## Rhizobium favelukesii LPU83_2460 – Invasion protein B Invasion-associated locus protein B [W6RCS9]

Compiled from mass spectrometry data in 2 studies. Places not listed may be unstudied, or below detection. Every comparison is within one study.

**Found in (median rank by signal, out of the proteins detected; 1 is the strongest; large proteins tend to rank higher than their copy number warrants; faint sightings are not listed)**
* cultured cells: no. 92 of 3300 (1 study)

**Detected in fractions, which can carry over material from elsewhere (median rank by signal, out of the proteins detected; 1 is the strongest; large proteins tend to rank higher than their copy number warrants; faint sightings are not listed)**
* cultured cells, culture medium: no. 32 of 1000 (1 study)
* cultured cells, membranes: no. 93 of 2800 (1 study)
* cultured cells, cytosol: no. 260 of 1800 (1 study)